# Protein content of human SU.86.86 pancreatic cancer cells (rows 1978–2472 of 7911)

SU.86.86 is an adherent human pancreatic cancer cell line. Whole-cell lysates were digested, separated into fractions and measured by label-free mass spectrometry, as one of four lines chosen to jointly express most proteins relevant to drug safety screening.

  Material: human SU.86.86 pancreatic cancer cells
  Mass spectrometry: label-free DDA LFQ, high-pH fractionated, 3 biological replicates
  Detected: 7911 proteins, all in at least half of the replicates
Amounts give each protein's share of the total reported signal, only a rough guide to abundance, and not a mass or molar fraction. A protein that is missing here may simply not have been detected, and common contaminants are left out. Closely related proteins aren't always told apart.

rank,gene_name,description,share (ppm)
1978,THUMPD1,THUMP domain-containing protein 1,72
1979,SF3B6,Splicing factor 3B subunit 6,72
1980,TIMM9,Mitochondrial import inner membrane translocase subunit Tim9,72
1981,YWHAQ,14-3-3 protein theta,72
1982,HSPA13,Heat shock 70 kDa protein 13,72
1983,RNPEP,Aminopeptidase B,72
1984,DOCK9,Dedicator of cytokinesis protein 9,72
1985,AKAP17A,A-kinase anchor protein 17A,72
1986,PGM3,Phosphoacetylglucosamine mutase,72
1987,ATXN10,Ataxin-10,72
1988,GIPC1,PDZ domain-containing protein GIPC1,72
1989,LIPA,Lysosomal acid lipase/cholesteryl ester hydrolase,72
1990,IL1A,Interleukin-1 alpha,72
1991,RLF,Zinc finger protein Rlf,72
1992,DBT,"Lipoamide acyltransferase component of branched-chain alpha-keto acid dehydrogenase complex, mitochondrial",72
1993,MRPL50,Large ribosomal subunit protein mL50,72
1994,RIOX1,Ribosomal oxygenase 1,72
1995,ARFGEF1,Brefeldin A-inhibited guanine nucleotide-exchange protein 1,72
1996,ENDOD1,Endonuclease domain-containing 1 protein,71
1997,ARL6IP5,PRA1 family protein 3,71
1998,MRPS2,Small ribosomal subunit protein uS2m,71
1999,ALDH9A1,4-trimethylaminobutyraldehyde dehydrogenase,71
2000,GBA1,Lysosomal acid glucosylceramidase,71
2001,MAT2B,Methionine adenosyltransferase 2 subunit beta,71
2002,PDE12,"2',5'-phosphodiesterase 12",71
2003,OGT,UDP-N-acetylglucosamine--peptide N-acetylglucosaminyltransferase 110 kDa subunit,71
2004,HBS1L,HBS1-like protein,71
2005,OSBP,Oxysterol-binding protein 1,71
2006,ILVBL,2-hydroxyacyl-CoA lyase 2,70
2007,STRN3,Striatin-3,70
2008,SYNGR2,Synaptogyrin-2,70
2009,AKR7A2,Aflatoxin B1 aldehyde reductase member 2,70
2010,UBXN4,UBX domain-containing protein 4,70
2011,UTP3,Something about silencing protein 10,70
2012,PIGK,GPI-anchor transamidase,70
2013,ERLEC1,Endoplasmic reticulum lectin 1,70
2014,MMUT,"Methylmalonyl-CoA mutase, mitochondrial",70
2015,PHLDB2,Pleckstrin homology-like domain family B member 2,70
2016,P4HA2,Prolyl 4-hydroxylase subunit alpha-2,70
2017,CHLSN,Protein cholesin,70
2018,NUP188,Nucleoporin NUP188,70
2019,CD2BP2,CD2 antigen cytoplasmic tail-binding protein 2,69
2020,RNGTT,mRNA-capping enzyme,69
2021,GTF3C3,General transcription factor 3C polypeptide 3,69
2022,MRPL3,Large ribosomal subunit protein uL3m,69
2023,MAGT1,Dolichyl-diphosphooligosaccharide--protein glycosyltransferase subunit MAGT1,69
2024,CHTOP,Chromatin target of PRMT1 protein,69
2025,RCC1L,RCC1-like G exchanging factor-like protein,69
2026,EPS15L1,Epidermal growth factor receptor substrate 15-like 1,69
2027,ADAM17,Disintegrin and metalloproteinase domain-containing protein 17,69
2028,GIGYF2,GRB10-interacting GYF protein 2,69
2029,MED27,Mediator of RNA polymerase II transcription subunit 27,69
2030,ANP32E,Acidic leucine-rich nuclear phosphoprotein 32 family member E,69
2031,RBM12B,RNA-binding protein 12B,69
2032,RCOR1,REST corepressor 1,69
2033,EEFSEC,Selenocysteine-specific elongation factor,69
2034,FDXR,"NADPH:adrenodoxin oxidoreductase, mitochondrial",69
2035,AP1M2,AP-1 complex subunit mu-2,69
2036,SRC,Proto-oncogene tyrosine-protein kinase Src,69
2037,PRR14L,Protein PRR14L,69
2038,PARVA,Alpha-parvin,69
2039,EMC8,ER membrane protein complex subunit 8,68
2040,TUBB3,Tubulin beta-3 chain,68
2041,MGAT1,"Alpha-1,3-mannosyl-glycoprotein 2-beta-N-acetylglucosaminyltransferase",68
2042,TMEM33,Transmembrane protein 33,68
2043,AMFR,E3 ubiquitin-protein ligase AMFR,68
2044,MIA2,Melanoma inhibitory activity protein 2,68
2045,MYO19,Unconventional myosin-XIX,68
2046,TRMT1L,tRNA (guanine(27)-N(2))-dimethyltransferase,68
2047,CUL2,Cullin-2,68
2048,RCL1,RNA 3'-terminal phosphate cyclase-like protein,68
2049,XPOT,Exportin-T,68
2050,SEC24C,Protein transport protein Sec24C,68
2051,STX3,Syntaxin-3,68
2052,TSN,Translin,68
2053,EXOSC6,Exosome complex component MTR3,68
2054,MMP14,Matrix metalloproteinase-14,68
2055,CSTB,Cystatin-B,68
2056,UCHL3,Ubiquitin carboxyl-terminal hydrolase isozyme L3,68
2057,EHBP1L1,EH domain-binding protein 1-like protein 1,67
2058,NUP88,Nuclear pore complex protein Nup88,67
2059,NCAPD3,Condensin-2 complex subunit D3,67
2060,CSTF2T,Cleavage stimulation factor subunit 2 tau variant,67
2061,NLE1,Notchless protein homolog 1,67
2062,NPC1,NPC intracellular cholesterol transporter 1,67
2063,NFU1,"NFU1 iron-sulfur cluster scaffold homolog, mitochondrial",67
2064,HPDL,4-hydroxyphenylpyruvate dioxygenase-like protein,67
2065,RANBP1,Ran-specific GTPase-activating protein,67
2066,ERBIN,Erbin,67
2067,HLTF,Helicase-like transcription factor,67
2068,HERC2,E3 ubiquitin-protein ligase HERC2,67
2069,SCAF4,SR-related and CTD-associated factor 4,67
2070,CLCC1,Chloride channel CLIC-like protein 1,67
2071,PLAA,Phospholipase A-2-activating protein,67
2072,ITCH,E3 ubiquitin-protein ligase Itchy homolog,67
2073,SRSF5,Serine/arginine-rich splicing factor 5,67
2074,PEBP1,Phosphatidylethanolamine-binding protein 1,67
2075,MCU,"Calcium uniporter protein, mitochondrial",67
2076,RARS2,"Probable arginine--tRNA ligase, mitochondrial",66
2077,ASNS,Asparagine synthetase [glutamine-hydrolyzing],66
2078,DDX28,Probable ATP-dependent RNA helicase DDX28,66
2079,DDX60L,Probable ATP-dependent RNA helicase DDX60-like,66
2080,BID,BH3-interacting domain death agonist,66
2081,FKBP11,Peptidyl-prolyl cis-trans isomerase FKBP11,66
2082,ALG5,Dolichyl-phosphate beta-glucosyltransferase,66
2083,CRNKL1,Crooked neck-like protein 1,66
2084,PPFIBP1,Liprin-beta-1,66
2085,NCOR1,Nuclear receptor corepressor 1,66
2086,CUL4A,Cullin-4A,66
2087,PPP4C,Serine/threonine-protein phosphatase 4 catalytic subunit,66
2088,CDC42BPB,Serine/threonine-protein kinase MRCK beta,66
2089,PPAN,Suppressor of SWI4 1 homolog,66
2090,MNAT1,CDK-activating kinase assembly factor MAT1,66
2091,ZFPL1,Zinc finger protein-like 1,66
2092,KIAA1217,Sickle tail protein homolog,66
2093,RO60,RNA-binding protein RO60,66
2094,EXOSC7,Exosome complex component RRP42,66
2095,ARPC3,Actin-related protein 2/3 complex subunit 3,66
2096,RBBP6,E3 ubiquitin-protein ligase RBBP6,66
2097,PI4K2A,Phosphatidylinositol 4-kinase type 2-alpha,66
2098,BAG3,BAG family molecular chaperone regulator 3,66
2099,H1-3,Histone H1.3,66
2100,CCDC86,Coiled-coil domain-containing protein 86,65
2101,COPS6,COP9 signalosome complex subunit 6,65
2102,FAHD2A,"Oxaloacetate tautomerase FAHD2A, mitochondrial",65
2103,SAP18,Histone deacetylase complex subunit SAP18,65
2104,BACC1,BPTF-associated chromatin complex component 1,65
2105,CARS2,"Probable cysteine--tRNA ligase, mitochondrial",65
2106,RAB12,Ras-related protein Rab-12,65
2107,KIF21A,Kinesin-like protein KIF21A,65
2108,SNRPC,U1 small nuclear ribonucleoprotein C,65
2109,COX5A,"Cytochrome c oxidase subunit 5A, mitochondrial",65
2110,TIAL1,Nucleolysin TIAR,65
2111,SPAG1,Sperm-associated antigen 1,65
2112,MAP4K4,Mitogen-activated protein kinase kinase kinase kinase 4,65
2113,BPTF,Nucleosome-remodeling factor subunit BPTF,65
2114,FAM98A,Protein FAM98A,65
2115,QSOX1,Sulfhydryl oxidase 1,65
2116,SH3BP4,SH3 domain-binding protein 4,65
2117,S100A11,Protein S100-A11,65
2118,POLR1G,DNA-directed RNA polymerase I subunit RPA34,65
2119,FHL2,Four and a half LIM domains protein 2,65
2120,SF3B4,Splicing factor 3B subunit 4,64
2121,PI4KA,Phosphatidylinositol 4-kinase alpha,64
2122,CCNK,Cyclin-K,64
2123,L1RE1,LINE-1 retrotransposable element ORF1 protein,64
2124,SURF4,Surfeit locus protein 4,64
2125,POLR1C,DNA-directed RNA polymerases I and III subunit RPAC1,64
2126,CAV2,Caveolin-2,64
2127,COG3,Conserved oligomeric Golgi complex subunit 3,64
2128,SF3A2,Splicing factor 3A subunit 2,64
2129,NSDHL,"Sterol-4-alpha-carboxylate 3-dehydrogenase, decarboxylating",64
2130,LSM14B,Protein LSM14 homolog B,64
2131,GBF1,Golgi-specific brefeldin A-resistance guanine nucleotide exchange factor 1,64
2132,INTS2,Integrator complex subunit 2,64
2133,CDC40,Pre-mRNA-processing factor 17,63
2134,DDX51,ATP-dependent RNA helicase DDX51,63
2135,XRCC1,DNA repair protein XRCC1,63
2136,ARPC1A,Actin-related protein 2/3 complex subunit 1A,63
2137,GPT2,Alanine aminotransferase 2,63
2138,PFDN5,Prefoldin subunit 5,63
2139,CSTF2,Cleavage stimulation factor subunit 2,63
2140,HDGFL2,Hepatoma-derived growth factor-related protein 2,63
2141,GNG12,Guanine nucleotide-binding protein G(I)/G(S)/G(O) subunit gamma-12,63
2142,CUL5,Cullin-5,63
2143,EMC2,ER membrane protein complex subunit 2,63
2144,CLPTM1,Putative lipid scramblase CLPTM1,63
2145,RBM19,Probable RNA-binding protein 19,63
2146,RPS6KA4,Ribosomal protein S6 kinase alpha-4,63
2147,UQCRQ,Cytochrome b-c1 complex subunit 8,63
2148,PPIL4,Peptidyl-prolyl cis-trans isomerase-like 4,63
2149,PURB,Transcriptional regulator protein Pur-beta,63
2150,TERF2IP,Telomeric repeat-binding factor 2-interacting protein 1,63
2151,CHMP4B,Charged multivesicular body protein 4b,63
2152,SPECC1,Cytospin-B,63
2153,HDHD5,Haloacid dehalogenase-like hydrolase domain-containing 5,63
2154,TXN2,"Thioredoxin, mitochondrial",63
2155,SNX1,Sorting nexin-1,63
2156,POGZ,Pogo transposable element with ZNF domain,63
2157,PEPD,Xaa-Pro dipeptidase,63
2158,PPIG,Peptidyl-prolyl cis-trans isomerase G,63
2159,SCO1,"Protein SCO1 homolog, mitochondrial",63
2160,RNF2,E3 ubiquitin-protein ligase RING2,63
2161,TOMM22,Mitochondrial import receptor subunit TOM22 homolog,62
2162,RDH14,Retinol dehydrogenase 14,62
2163,POLR2E,"DNA-directed RNA polymerases I, II, and III subunit RPABC1",62
2164,UTP25,U3 small nucleolar RNA-associated protein 25 homolog,62
2165,EIF1,Eukaryotic translation initiation factor 1,62
2166,RAB25,Ras-related protein Rab-25,62
2167,THEM6,Protein THEM6,62
2168,PAPSS2,Bifunctional 3'-phosphoadenosine 5'-phosphosulfate synthase 2,62
2169,STXBP3,Syntaxin-binding protein 3,62
2170,ZDHHC5,Palmitoyltransferase ZDHHC5,62
2171,SUMF2,Inactive C-alpha-formylglycine-generating enzyme 2,62
2172,HELLS,Lymphoid-specific helicase,62
2173,H1-10,Histone H1.10,62
2174,SPCS3,Signal peptidase complex subunit 3,62
2175,RPS6KA1,Ribosomal protein S6 kinase alpha-1,62
2176,DIABLO,Diablo IAP-binding mitochondrial protein,62
2177,SEMA7A,Semaphorin-7A,62
2178,GDAP1,Ganglioside-induced differentiation-associated protein 1,62
2179,DNAJC5,DnaJ homolog subfamily C member 5,62
2180,UFD1,Ubiquitin recognition factor in ER-associated degradation protein 1,62
2181,PDAP1,28 kDa heat- and acid-stable phosphoprotein,62
2182,SOD1,Superoxide dismutase [Cu-Zn],62
2183,SYAP1,Synapse-associated protein 1,62
2184,HMMR,Hyaluronan mediated motility receptor,62
2185,ECT2,Protein ECT2,62
2186,RAI1,Retinoic acid-induced protein 1,62
2187,SNX2,Sorting nexin-2,62
2188,STX8,Syntaxin-8,61
2189,KGD4,Alpha-ketoglutarate dehydrogenase component 4,61
2190,HELZ2,3'-5' exoribonuclease HELZ2,61
2191,DDX39A,ATP-dependent RNA helicase DDX39A,61
2192,ALAS1,"5-aminolevulinate synthase, non-specific, mitochondrial",61
2193,ROMO1,Reactive oxygen species modulator 1,61
2194,MYEF2,Myelin expression factor 2,61
2195,S100A13,Protein S100-A13,61
2196,TCIRG1,V-type proton ATPase 116 kDa subunit a 3,61
2197,PLEKHG3,Pleckstrin homology domain-containing family G member 3,61
2198,HTRA2,"Serine protease HTRA2, mitochondrial",61
2199,BLM,RecQ-like DNA helicase BLM,61
2200,DDX55,ATP-dependent RNA helicase DDX55,61
2201,SRBD1,S1 RNA-binding domain-containing protein 1,61
2202,VAC14,Protein VAC14 homolog,61
2203,ARID1B,AT-rich interactive domain-containing protein 1B,61
2204,VPS26A,Vacuolar protein sorting-associated protein 26A,61
2205,ATP6AP1,V-type proton ATPase subunit S1,61
2206,BOD1L1,Biorientation of chromosomes in cell division protein 1-like 1,61
2207,PCNP,PEST proteolytic signal-containing nuclear protein,61
2208,SEPTIN8,Septin-8,61
2209,CANT1,Soluble calcium-activated nucleotidase 1,61
2210,MRPL21,Large ribosomal subunit protein bL21m,61
2211,XPNPEP1,Xaa-Pro aminopeptidase 1,61
2212,APOBEC3B,DNA dC->dU-editing enzyme APOBEC-3B,61
2213,SEPTIN10,Septin-10,61
2214,DCAF1,DDB1- and CUL4-associated factor 1,61
2215,RPS15,Small ribosomal subunit protein uS19,60
2216,MRPL45,Large ribosomal subunit protein mL45,60
2217,CLTA,Clathrin light chain A,60
2218,CD276,CD276 antigen,60
2219,COQ5,"2-methoxy-6-polyprenyl-1,4-benzoquinol methylase, mitochondrial",60
2220,CIT,Citron Rho-interacting kinase,60
2221,RRM2,Ribonucleoside-diphosphate reductase subunit M2,60
2222,CASK,Peripheral plasma membrane protein CASK,60
2223,GFM2,"Ribosome-releasing factor 2, mitochondrial",60
2224,BPNT2,"Golgi-resident adenosine 3',5'-bisphosphate 3'-phosphatase",60
2225,AIMP2,Aminoacyl tRNA synthase complex-interacting multifunctional protein 2,60
2226,CCDC6,Coiled-coil domain-containing protein 6,60
2227,PPP2CB,Serine/threonine-protein phosphatase 2A catalytic subunit beta isoform,60
2228,ABAT,"4-aminobutyrate aminotransferase, mitochondrial",60
2229,NDUFB5,"NADH dehydrogenase [ubiquinone] 1 beta subcomplex subunit 5, mitochondrial",59
2230,NUDT19,Acyl-coenzyme A diphosphatase NUDT19,59
2231,PPP4R2,Serine/threonine-protein phosphatase 4 regulatory subunit 2,59
2232,CDK16,Cyclin-dependent kinase 16,59
2233,NDUFAF2,NADH dehydrogenase [ubiquinone] 1 alpha subcomplex assembly factor 2,59
2234,AP3B1,AP-3 complex subunit beta-1,59
2235,SRCAP,Helicase SRCAP,59
2236,UTP11,Probable U3 small nucleolar RNA-associated protein 11,59
2237,DHX37,Probable ATP-dependent RNA helicase DHX37,59
2238,SUPV3L1,"ATP-dependent RNA helicase SUPV3L1, mitochondrial",59
2239,CBX1,Chromobox protein homolog 1,59
2240,DNPEP,Aspartyl aminopeptidase,59
2241,INTS5,Integrator complex subunit 5,59
2242,TMX3,Protein disulfide-isomerase TMX3,59
2243,ETNK1,Ethanolamine kinase 1,59
2244,NDUFA4,Cytochrome c oxidase subunit NDUFA4,59
2245,KIDINS220,Kinase D-interacting substrate of 220 kDa,59
2246,PTGES3,Prostaglandin E synthase 3,59
2247,CNPY3,Protein canopy homolog 3,59
2248,FAM91A1,Protein FAM91A1,59
2249,SDAD1,Protein SDA1 homolog,58
2250,TFB2M,"Dimethyladenosine transferase 2, mitochondrial",58
2251,MAP7,Ensconsin,58
2252,NOP9,Nucleolar protein 9,58
2253,ATRX,Transcriptional regulator ATRX,58
2254,MTERF3,"Transcription termination factor 3, mitochondrial",58
2255,SPAG9,C-Jun-amino-terminal kinase-interacting protein 4,58
2256,PPFIA1,Liprin-alpha-1,58
2257,ERGIC1,Endoplasmic reticulum-Golgi intermediate compartment protein 1,58
2258,PHF5A,PHD finger-like domain-containing protein 5A,58
2259,XPO7,Exportin-7,58
2260,TMEM106B,Transmembrane protein 106B,58
2261,SP3,Transcription factor Sp3,58
2262,TSPAN14,Tetraspanin-14,58
2263,CD151,CD151 antigen,58
2264,SMTN,Smoothelin,58
2265,TFG,Protein TFG,58
2266,OS9,Protein OS-9,58
2267,PPWD1,Peptidylprolyl isomerase domain and WD repeat-containing protein 1,58
2268,POM121,Nuclear envelope pore membrane protein POM 121,58
2269,MTOR,Serine/threonine-protein kinase mTOR,58
2270,FMR1,Fragile X messenger ribonucleoprotein 1,58
2271,SYNJ2BP,Synaptojanin-2-binding protein,58
2272,TRIM16,Tripartite motif-containing protein 16,58
2273,ARHGAP18,Rho GTPase-activating protein 18,58
2274,RHOF,Rho-related GTP-binding protein RhoF,57
2275,NKRF,NF-kappa-B-repressing factor,57
2276,SMC5,Structural maintenance of chromosomes protein 5,57
2277,MAK16,Protein MAK16 homolog,57
2278,ILKAP,Integrin-linked kinase-associated serine/threonine phosphatase 2C,57
2279,IPO9,Importin-9,57
2280,PFDN2,Prefoldin subunit 2,57
2281,ANK2,Ankyrin-2,57
2282,ALDH4A1,"Delta-1-pyrroline-5-carboxylate dehydrogenase, mitochondrial",57
2283,GLOD4,Glyoxalase domain-containing protein 4,57
2284,FOXK1,Forkhead box protein K1,57
2285,TRMT61A,tRNA (adenine(58)-N(1))-methyltransferase catalytic subunit TRMT61A,57
2286,GMFB,Glia maturation factor beta,57
2287,SNRPG/SNRPGP15,Small nuclear ribonucleoprotein G,57
2288,IMP3,U3 small nucleolar ribonucleoprotein protein IMP3,57
2289,VASP,Vasodilator-stimulated phosphoprotein,57
2290,INTS13,Integrator complex subunit 13,57
2291,IDE,Insulin-degrading enzyme,57
2292,SPEN,Msx2-interacting protein,57
2293,MORC2,ATPase MORC2,57
2294,MCMBP,Mini-chromosome maintenance complex-binding protein,57
2295,NRDC,Nardilysin,57
2296,CENPV,Centromere protein V,57
2297,TMTC3,Protein O-mannosyl-transferase TMTC3,57
2298,SMARCAD1,SWI/SNF-related matrix-associated actin-dependent regulator of chromatin subfamily A containing DEAD/H box 1,57
2299,NHSL3,NHS-like protein 3,56
2300,NF2,Merlin,56
2301,PUM1,Pumilio homolog 1,56
2302,TRMT1,tRNA (guanine(26)-N(2))-dimethyltransferase,56
2303,SMNDC1,Survival of motor neuron-related-splicing factor 30,56
2304,SUGP2,SURP and G-patch domain-containing protein 2,56
2305,MRPS10,Small ribosomal subunit protein uS10m,56
2306,TRAM1,Translocating chain-associated membrane protein 1,56
2307,PLCB3,"1-phosphatidylinositol 4,5-bisphosphate phosphodiesterase beta-3",56
2308,FSTL1,Follistatin-related protein 1,56
2309,SLMAP,Sarcolemmal membrane-associated protein,56
2310,GPC1,Glypican-1,56
2311,PODXL,Podocalyxin,56
2312,FOSL1,Fos-related antigen 1,56
2313,C6orf132,Uncharacterized protein C6orf132,56
2314,PEX13,Peroxisomal membrane protein PEX13,56
2315,WAPL,Wings apart-like protein homolog,56
2316,WDR26,WD repeat-containing protein 26,56
2317,TMF1,TATA element modulatory factor,56
2318,DHRS4,Dehydrogenase/reductase SDR family member 4,55
2319,MRPL16,Large ribosomal subunit protein uL16m,55
2320,FUCA1,Tissue alpha-L-fucosidase,55
2321,NAA25,"N-alpha-acetyltransferase 25, NatB auxiliary subunit",55
2322,RAB3GAP2,Rab3 GTPase-activating protein non-catalytic subunit,55
2323,URB2,Unhealthy ribosome biogenesis protein 2 homolog,55
2324,SEC23IP,SEC23-interacting protein,55
2325,INPP4B,Inositol polyphosphate 4-phosphatase type II,55
2326,TOE1,Target of EGR1 protein 1,55
2327,KIAA1671,Uncharacterized protein KIAA1671,55
2328,NDUFB4,NADH dehydrogenase [ubiquinone] 1 beta subcomplex subunit 4,55
2329,LIN7C,Protein lin-7 homolog C,55
2330,LRRC8C,Volume-regulated anion channel subunit LRRC8C,55
2331,PCF11,Pre-mRNA cleavage complex 2 protein Pcf11,55
2332,FADS1,Acyl-CoA (8-3)-desaturase,55
2333,CLTB,Clathrin light chain B,55
2334,CHD8,Chromodomain-helicase-DNA-binding protein 8,55
2335,WDR82,WD repeat-containing protein 82,55
2336,RFX1,MHC class II regulatory factor RFX1,55
2337,LACTB,"Serine beta-lactamase-like protein LACTB, mitochondrial",55
2338,MRPS5,Small ribosomal subunit protein uS5m,55
2339,ACO1,Cytoplasmic aconitate hydratase,55
2340,USP9X,Ubiquitin carboxyl-terminal hydrolase 9X,55
2341,PFKL,"ATP-dependent 6-phosphofructokinase, liver type",55
2342,LEO1,RNA polymerase-associated protein LEO1,54
2343,NIPSNAP2,Protein NipSnap homolog 2,54
2344,CYRIB,CYFIP-related Rac1 interactor B,54
2345,YTHDC1,YTH domain-containing protein 1,54
2346,YTHDF3,YTH domain-containing family protein 3,54
2347,MEAK7,MTOR-associated protein MEAK7,54
2348,JPT1,Jupiter microtubule associated homolog 1,54
2349,TFIP11,Tuftelin-interacting protein 11,54
2350,GALE,UDP-glucose 4-epimerase,54
2351,TCF20,Transcription factor 20,54
2352,ECHDC3,"Enoyl-CoA hydratase domain-containing protein 3, mitochondrial",54
2353,STX4,Syntaxin-4,54
2354,NCAPH,Condensin complex subunit 2,54
2355,IQGAP3,Ras GTPase-activating-like protein IQGAP3,54
2356,PEX3,Peroxisomal biogenesis factor 3,54
2357,NAPA,Alpha-soluble NSF attachment protein,54
2358,COPS7A,COP9 signalosome complex subunit 7a,54
2359,ZNF148,Zinc finger protein 148,54
2360,DPYSL2,Dihydropyrimidinase-related protein 2,54
2361,PRORP,Mitochondrial ribonuclease P catalytic subunit,54
2362,ACOT8,Acyl-coenzyme A thioesterase 8,54
2363,ZMYM4,Zinc finger MYM-type protein 4,54
2364,SCAMP2,Secretory carrier-associated membrane protein 2,54
2365,MGAT2,"Alpha-1,6-mannosyl-glycoprotein 2-beta-N-acetylglucosaminyltransferase",54
2366,JAK1,Tyrosine-protein kinase JAK1,54
2367,POLR1E,DNA-directed RNA polymerase I subunit RPA49,54
2368,MPDU1,Mannose-P-dolichol utilization defect 1 protein,54
2369,NUDT5,ADP-sugar pyrophosphatase,54
2370,ALDH1L2,Mitochondrial 10-formyltetrahydrofolate dehydrogenase,54
2371,NOL7,U3 small nucleolar RNA-associated protein NOL7,54
2372,STK3,Serine/threonine-protein kinase 3,54
2373,NUTF2,Nuclear transport factor 2,54
2374,MPST,3-mercaptopyruvate sulfurtransferase,54
2375,DECR1,"2,4-dienoyl-CoA reductase [(3E)-enoyl-CoA-producing], mitochondrial",54
2376,KNOP1,Lysine-rich nucleolar protein 1,53
2377,FDPS,Farnesyl pyrophosphate synthase,53
2378,ARL8A,ADP-ribosylation factor-like protein 8A,53
2379,ORC2,Origin recognition complex subunit 2,53
2380,EXOSC2,Exosome complex component RRP4,53
2381,PKP4,Plakophilin-4,53
2382,NAA50,N-alpha-acetyltransferase 50,53
2383,HSP90AB4P,Putative heat shock protein HSP 90-beta 4,53
2384,WDFY1,WD repeat and FYVE domain-containing protein 1,53
2385,MAFF,Transcription factor MafF,53
2386,GOSR1,Golgi SNAP receptor complex member 1,53
2387,ODR4,Protein odr-4 homolog,53
2388,LRWD1,Leucine-rich repeat and WD repeat-containing protein 1,53
2389,GNE,Bifunctional UDP-N-acetylglucosamine 2-epimerase/N-acetylmannosamine kinase,53
2390,DAPK3,Death-associated protein kinase 3,53
2391,RAB8A,Ras-related protein Rab-8A,53
2392,SETD3,Actin-histidine N-methyltransferase,53
2393,GRAMD1A,Protein Aster-A,53
2394,SDF2,Stromal cell-derived factor 2,53
2395,MBNL1,Muscleblind-like protein 1,53
2396,ISOC1,Isochorismatase domain-containing protein 1,53
2397,AARS2,"Alanine--tRNA ligase, mitochondrial",52
2398,ZYX,Zyxin,52
2399,DNAJC9,DnaJ homolog subfamily C member 9,52
2400,NSFL1C,NSFL1 cofactor p47,52
2401,PITPNA,Phosphatidylinositol transfer protein alpha isoform,52
2402,GABPA,GA-binding protein alpha chain,52
2403,PPP6R3,Serine/threonine-protein phosphatase 6 regulatory subunit 3,52
2404,NENF,Neudesin,52
2405,PARP4,Protein mono-ADP-ribosyltransferase PARP4,52
2406,RBM3,RNA-binding protein 3,52
2407,DCTN4,Dynactin subunit 4,52
2408,EMC3,ER membrane protein complex subunit 3,52
2409,HMBS,Porphobilinogen deaminase,52
2410,CEMIP2,Cell surface hyaluronidase CEMIP2,52
2411,GTF3C5,General transcription factor 3C polypeptide 5,52
2412,RANBP3,Ran-binding protein 3,52
2413,NIPSNAP1,Protein NipSnap homolog 1,52
2414,TRMT112,Multifunctional methyltransferase subunit TRM112-like protein,52
2415,MTPAP,"Poly(A) RNA polymerase, mitochondrial",52
2416,SCAF11,Protein SCAF11,52
2417,TMEM205,Transmembrane protein 205,52
2418,KLC2,Kinesin light chain 2,52
2419,OAS3,2'-5'-oligoadenylate synthase 3,52
2420,FAR2,Fatty acyl-CoA reductase 2,52
2421,GTF2E2,Transcription initiation factor IIE subunit beta,52
2422,NFS1,Cysteine desulfurase,52
2423,RTN1,Reticulon-1,52
2424,MRPL24,Large ribosomal subunit protein uL24m,52
2425,PPME1,Protein phosphatase methylesterase 1,52
2426,FNBP4,Formin-binding protein 4,52
2427,ABHD12,Lysophosphatidylserine lipase ABHD12,52
2428,GLRX5,"Glutaredoxin-related protein 5, mitochondrial",52
2429,SATB2,DNA-binding protein SATB2,52
2430,MTCH1,Mitochondrial carrier homolog 1,51
2431,PRKCI,Protein kinase C iota type,51
2432,SLC4A2,Anion exchange protein 2,51
2433,GPATCH4,G patch domain-containing protein 4,51
2434,MED24,Mediator of RNA polymerase II transcription subunit 24,51
2435,ATP6V0A1,V-type proton ATPase 116 kDa subunit a 1,51
2436,FBXO17,F-box only protein 17,51
2437,LARP4B,La-related protein 4B,51
2438,KIF11,Kinesin-like protein KIF11,51
2439,BCCIP,BRCA2 and CDKN1A-interacting protein,51
2440,ATP5ME,"ATP synthase F(0) complex subunit e, mitochondrial",51
2441,REXO2,"Oligoribonuclease, mitochondrial",51
2442,IRF2BPL,Probable E3 ubiquitin-protein ligase IRF2BPL,51
2443,ETHE1,"Persulfide dioxygenase ETHE1, mitochondrial",51
2444,AURKB,Aurora kinase B,51
2445,ITGB5,Integrin beta-5,51
2446,SAR1A,Small COPII coat GTPase SAR1A,51
2447,ARFGEF2,Brefeldin A-inhibited guanine nucleotide-exchange protein 2,51
2448,NF1,Neurofibromin,51
2449,HS2ST1,Heparan sulfate 2-O-sulfotransferase 1,51
2450,NUP43,Nucleoporin Nup43,51
2451,TBCA,Tubulin-specific chaperone A,51
2452,PTPN11,Tyrosine-protein phosphatase non-receptor type 11,51
2453,MTX2,Metaxin-2,51
2454,OSBPL3,Oxysterol-binding protein-related protein 3,51
2455,WASHC5,WASH complex subunit 5,51
2456,TRIP13,Pachytene checkpoint protein 2 homolog,51
2457,MRPL18,Large ribosomal subunit protein uL18m,51
2458,PPP3CA,Protein phosphatase 3 catalytic subunit alpha,51
2459,ATM,Serine-protein kinase ATM,51
2460,DSTN,Destrin,51
2461,BAZ2A,Bromodomain adjacent to zinc finger domain protein 2A,51
2462,BTAF1,TATA-binding protein-associated factor 172,51
2463,LIG1,DNA ligase 1,50
2464,FBXO22,F-box only protein 22,50
2465,NUP35,Nucleoporin NUP35,50
2466,AP3M1,AP-3 complex subunit mu-1,50
2467,GATM,"Glycine amidinotransferase, mitochondrial",50
2468,JSRP1,Junctional sarcoplasmic reticulum protein 1,50
2469,UBE2G2,Ubiquitin-conjugating enzyme E2 G2,50
2470,TLE3,Transducin-like enhancer protein 3,50
2471,RAB11FIP5,Rab11 family-interacting protein 5,50
2472,VAT1,Synaptic vesicle membrane protein VAT-1 homolog,50